Arabidopsis thaliana At4g38690 PLC-like phosphodiesterases superfamily protein

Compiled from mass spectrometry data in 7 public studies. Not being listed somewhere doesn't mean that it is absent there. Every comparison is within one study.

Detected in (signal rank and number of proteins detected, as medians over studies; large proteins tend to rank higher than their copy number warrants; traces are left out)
shoot	rank 1400 of 4500 (2 studies, 1300 to 1400)
whole plant	rank 2100 of 4500 (2 studies, 1900 to 2400)
leaf	rank 2200 of 3700 (1 study)
seedling	rank 2700 of 5200 (2 studies, 2700 to 2800)

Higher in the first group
72 h white light vs 0 h (etiolated), in whole seedlings of Arabidopsis thaliana Col-0 grown 3 days in the dark: 2.2x (n=3)
96 h white light vs 0 h (etiolated), in whole seedlings of Arabidopsis thaliana Col-0 grown 3 days in the dark: 2.3x (n=3)

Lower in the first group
ciaf1-1 mutant vs wild type Col-0, in leaves of mature rosette of Arabidopsis thaliana: 1.3x (n=2)